# Taf4 (Transcription initiation factor TFIID subunit 4) in Drosophila melanogaster

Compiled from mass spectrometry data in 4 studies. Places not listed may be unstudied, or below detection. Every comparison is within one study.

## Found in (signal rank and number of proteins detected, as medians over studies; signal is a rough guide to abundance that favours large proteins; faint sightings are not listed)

prepupa  rank 2100 of 6900 (1 study)

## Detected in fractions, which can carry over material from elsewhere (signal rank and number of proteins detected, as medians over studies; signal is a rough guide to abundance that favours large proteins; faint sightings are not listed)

Kc167 cells, nucleus  rank 340 of 3600 (1 study)
embryo, nucleus  rank 760 of 3600 (1 study)

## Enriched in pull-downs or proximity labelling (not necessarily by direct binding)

nuclear extracts of Drosophila S2 cells; hangover-FLAG anti-FLAG IP vs untagged control anti-FLAG IP: 5x (n=3)
nuclear extracts of Drosophila S2 cells; hangover-GFP anti-GFP IP vs untagged control anti-GFP IP: 6.6x (n=3)